## TCDM_03354 Flagellar Member 5 in Trypanosoma cruzi [V5BNW7]

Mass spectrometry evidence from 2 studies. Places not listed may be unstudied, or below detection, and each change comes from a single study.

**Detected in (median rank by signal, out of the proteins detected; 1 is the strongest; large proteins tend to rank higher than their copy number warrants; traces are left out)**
cultured cells (Trypanosoma cruzi with Rattus norvegicus) | #1300 of 3100 (1 study)
cultured cells | #1700 of 3400 (2 studies, 1300 to 2000)

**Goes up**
metacyclic trypomastigotes vs epimastigotes, in Trypanosoma cruzi Sylvio X10 metacyclic trypomastigotes purified from culture vs Trypanosoma cruzi Sylvio X10 epimastigotes from axenic culture: 6.4× (n=4)
cell-derived trypomastigotes vs epimastigotes, in Trypanosoma cruzi Sylvio X10 cell culture-derived trypomastigotes from infected H9-C2 cardiomyocyte cultures vs Trypanosoma cruzi Sylvio X10 epimastigotes from axenic culture: 5.6× (n=4)